## PCBD1 Pterin-4 alpha-carbinolamine dehydratase 1 in Canis lupus [F1PU84]

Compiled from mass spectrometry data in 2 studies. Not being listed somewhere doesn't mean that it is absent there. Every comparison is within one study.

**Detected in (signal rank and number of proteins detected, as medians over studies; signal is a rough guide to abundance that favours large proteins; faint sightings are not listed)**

mammary tumor	#780 of 2000 (1 study)

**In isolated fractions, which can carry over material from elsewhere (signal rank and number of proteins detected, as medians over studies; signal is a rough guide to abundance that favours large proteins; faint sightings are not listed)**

cecum, mucus	#720 of 2700 (1 study)
proximal colon, mucus	#870 of 3200 (1 study)